## Tubb5 Tubulin beta-5 chain in Rattus norvegicus

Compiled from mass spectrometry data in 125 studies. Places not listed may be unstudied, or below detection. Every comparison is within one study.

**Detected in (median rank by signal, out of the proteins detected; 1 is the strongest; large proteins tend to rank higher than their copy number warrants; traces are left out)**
cerebellar white matter | no. 8 of 4900 (1 study)
INS-1E cells | no. 10 of 6300 (2 studies, 3 to 18)
cerebellum molecular layer | no. 10 of 5100 (1 study)
trigeminal ganglion | no. 12 of 4800 (1 study)
cultured neuronal cells | no. 17 of 6300 (1 study)
lung | no. 22 of 5100 (3 studies, 9 to 69)
cardiac fibroblasts | no. 21 of 2800 (1 study)
testis | no. 24 of 3100 (3 studies, 14 to 110)
bone marrow mesenchymal stromal cells | no. 40 of 7300 (1 study)
INS-1 cells | no. 36 of 5000 (1 study)
cortical neurons | no. 30 of 3300 (2 studies, 25 to 36)
PC12 cells | no. 32 of 3600 (3 studies, 10 to 43)
retina | no. 12 of 520 (2 studies, 3 to 22)
submandibular gland | no. 40 of 4700 (1 study)
neocortex | no. 34 of 3300 (1 study)
cardiomyocytes | no. 36 of 3500 (4 studies, 25 to 640)
cardiomyocyte-neuron co-culture | no. 32 of 2500 (1 study)
spinal cord | no. 50 of 5500 (4 studies, 13 to 82)
cerebral cortex | no. 45 of 3900 (1 study)
INS-1 832/13 cells | no. 41 of 3200 (1 study)
astrocytes | no. 36 of 2200 (2 studies, 33 to 39)
brain | no. 44 of 3300 (8 studies, middle half 28 to 66)
ovary | no. 40 of 2400 (1 study)
biotube graft | no. 34 of 1600 (1 study)
heart primordium | no. 84 of 7200 (1 study)
frontal cortex | no. 78 of 5800 (2 studies, 57 to 98)
tendon | no. 15 of 220 (1 study)
spleen | no. 54 of 2600 (1 study)
medial amygdala | no. 84 of 4500 (1 study)
primitive heart tube | no. 110 of 7100 (1 study)
kidney | no. 99 of 5100 (5 studies, 56 to 320)
C6 cells | no. 45 of 1100 (2 studies, 43 to 47)
neurointermediate lobe of pituitary | no. 120 of 7400 (2 studies, 7 to 230)
hippocampus | no. 86 of 3600 (10 studies, middle half 32 to 100)
thymus | no. 97 of 3800 (1 study)
NR8383 macrophages | no. 62 of 1300 (1 study)
blood | no. 72 of 1400 (1 study)
NR8383 cells | no. 130 of 3700 (2 studies, 78 to 180)
spinal dorsal horn | no. 90 of 1700 (1 study)
RCS cells | no. 140 of 3400 (1 study)
atrial cardiomyocytes | no. 230 of 4400 (1 study)
ependymal cells | no. 150 of 1100 (1 study)
heart ventricle | no. 210 of 2100 (1 study)
skeletal muscle | no. 240 of 2600 (2 studies, 110 to 370)
colon | no. 200 of 1800 (1 study)
visual cortex | no. 220 of 1900 (1 study)
tibialis anterior muscle | no. 130 of 640 (1 study)
right atrium | no. 390 of 5700 (1 study)
Sertoli cells | no. 380 of 4400 (1 study)
left atrium | no. 450 of 5600 (1 study)
prostate | no. 410 of 3900 (1 study)
right ventricle | no. 390 of 3200 (2 studies, 270 to 510)
oligodendrocyte precursor cells | no. 410 of 3400 (1 study)
left ventricle | no. 540 of 5400 (1 study)
periodontal ligament | no. 110 of 190 (1 study)
liver | no. 460 of 3300 (13 studies, middle half 170 to 630)
heart left ventricle | no. 470 of 3300 (4 studies, 290 to 1300)
lateral septum | no. 530 of 3800 (1 study)
urine | no. 400 of 1900 (1 study)
glomerulus | no. 810 of 6200 (1 study)
heart | no. 480 of 2100 (14 studies, middle half 320 to 680)
primary hepatocytes | no. 500 of 2200 (1 study)
cochlea | no. 570 of 2000 (1 study)
liver microtissues | no. 400 of 880 (1 study)
plantaris muscle | no. 480 of 1100 (1 study)
kidney tubules | no. 1200 of 5900 (1 study)
cerebrospinal fluid | no. 560 of 990 (1 study)
spermatids | no. 1800 of 4200 (1 study)
spermatocytes | no. 1900 of 4300 (1 study)
R28 cells | no. 2000 of 4200 (1 study)

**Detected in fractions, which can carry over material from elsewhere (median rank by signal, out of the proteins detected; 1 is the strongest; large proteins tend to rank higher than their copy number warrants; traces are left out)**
INS-1E cells, cytoplasm | no. 17 of 6800 (1 study)
INS-1E cells, nucleus | no. 22 of 9300 (1 study)
INS-1E cells, membranes | no. 51 of 9300 (1 study)
liver, microsomes | no. 80 of 5400 (1 study)
cardiomyocytes, membranes and myofilaments | no. 45 of 1500 (1 study)
spermatids, manchette | no. 60 of 1700 (1 study)
cultured neuronal cells, culture medium | no. 94 of 2900 (1 study)
NR8383 macrophages, culture medium | no. 42 of 540 (1 study)
PC12 cells, culture medium | no. 72 of 1600 (2 studies, 70 to 74)
striatum, membranes | no. 92 of 2400 (1 study)
cortical neurons, cell surface | no. 62 of 830 (1 study)
BxPC-3 cells, extracellular vesicles (Homo sapiens with Rattus norvegicus) | no. 70 of 960 (1 study)
frontal cortex, synaptosomes | no. 190 of 6700 (1 study)
NR8383 cells, culture medium | no. 57 of 450 (1 study)
C6 cells, culture medium | no. 71 of 630 (1 study)
hippocampus, synaptoneurosomes | no. 230 of 3800 (1 study)
brain, synaptic vesicles | no. 210 of 3200 (1 study)
prefrontal cortex, synaptosomes | no. 160 of 1800 (1 study)
hippocampus, synaptosomes | no. 190 of 2100 (1 study)
prefrontal cortex, non-synaptic mitochondria | no. 170 of 960 (1 study)
right ventricle, mitochondria | no. 390 of 2500 (1 study)
prefrontal cortex, cytosol | no. 310 of 1200 (1 study)

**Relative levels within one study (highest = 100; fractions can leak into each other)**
brain 100, spleen 46, lung 41, testis 26, down to liver 9
testis 100, lung 71, kidney 45, skeletal muscle 29
brain 100, testis 28, kidney 15, liver 9
fractions of INS-1E cells: cytoplasm 100, nucleus 55, whole 38, membranes 11

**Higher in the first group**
heart tissue of rats; myocardial infarction vs sham operation, 15 days after operation: 2× (n=3)
rat PC12 cells (total cell lysate); ATG5 knockout vs wild type: 1.9× (n=3)

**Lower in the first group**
secreted proteins in the culture medium of rat PC12 cells; VAMP7 knockout vs wild type: 2.7× (n=3)

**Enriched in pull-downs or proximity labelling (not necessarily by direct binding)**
anti-FLAG pull-downs from rat INS-1E cells transfected with Flag-TSC22D1 or empty Flag vector vs anti-FLAG pull-downs from rat INS-1E cells transfected with empty Flag vector; Flag-TSC22D1 pull-down vs Flag vector control, both at 2 mM glucose: 3.2× (n=3)
anti-FLAG pull-downs from rat INS-1E cells transfected with Flag-TSC22D1 or empty Flag vector; Flag-TSC22D1 pull-down vs Flag vector control, both at 20 mM glucose: 2.4× (n=3)
anti-HA pull-downs from rat INS-1E cells; Tent5a wild-type pull-down vs uninduced control pull-down: 2.8× (n=4)
anti-HA pull-downs from rat INS-1E cells; catalytically inactive Tent5a M1 pull-down vs uninduced control pull-down: 4.5× (n=4)

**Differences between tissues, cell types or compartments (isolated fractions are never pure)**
Rattus norvegicus brain; synaptic vesicle fraction vs synaptosome fraction: 66× lower (n=3)
Rattus norvegicus; brain vs liver: 9.4× higher (n=3)
Rattus norvegicus INS-1E cells; cytoplasm vs total lysate: 2× higher (n=3)
Rattus norvegicus INS-1E cells; membrane fraction vs total lysate: 3.6× lower (n=3)
Rattus norvegicus; kidney vs lung: 2.3× lower (n=8, technical repeats)
Rattus norvegicus; liver vs brain: 12× lower (n=8, technical repeats)
Rattus norvegicus; testis vs kidney: 2.3× higher (n=4)
Rattus norvegicus; testis vs liver: 2.9× higher (n=3)